# Streptozotocin on a high-fat diet: lipid changes in mouse dorsal root ganglia at 16 weeks

All mice in this comparison were male C57BL/6 mice fed a 60% fat diet from 5 weeks of age. One group also received low-dose streptozotocin at 12 weeks, which destroys insulin-producing beta cells and adds hyperglycemia to diet-induced obesity, modelling type 2 diabetic neuropathy. Dorsal root ganglia were taken at 16 weeks and analysed by positive-ion LC-MS lipidomics.

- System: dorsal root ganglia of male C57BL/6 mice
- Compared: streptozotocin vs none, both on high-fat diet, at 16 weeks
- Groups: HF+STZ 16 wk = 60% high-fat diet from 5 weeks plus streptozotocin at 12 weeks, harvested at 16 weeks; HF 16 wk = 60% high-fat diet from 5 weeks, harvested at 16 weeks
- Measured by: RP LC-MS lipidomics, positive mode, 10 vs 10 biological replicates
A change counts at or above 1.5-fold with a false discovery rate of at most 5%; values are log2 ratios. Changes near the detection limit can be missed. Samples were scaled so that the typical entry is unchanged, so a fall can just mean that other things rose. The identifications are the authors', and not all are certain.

Of 388 compounds tested, 2 were higher and 3 lower in “HF+STZ 16 wk” than in “HF 16 wk”.

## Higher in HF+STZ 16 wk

| compound | log2 ratio | replicates agreeing |
| --- | --- | --- |
| PC 34:5 | +1.0 | 10/10 |
| LPC 20:2 | +0.7 | 10/10 |

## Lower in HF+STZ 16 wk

| metabolite | log2 ratio | replicates agreeing |
| --- | --- | --- |
| TG 56:9 | -1.2 | 10/10 |
| TG 58:9 | -1.1 | 10/10 |
| TG 50:0 | -0.8 | 10/10 |

Few lipids pass the test. The highly unsaturated triglycerides TG 56:9 and TG 58:9 are lower with streptozotocin, while PC 34:5 and LPC 20:2 are higher.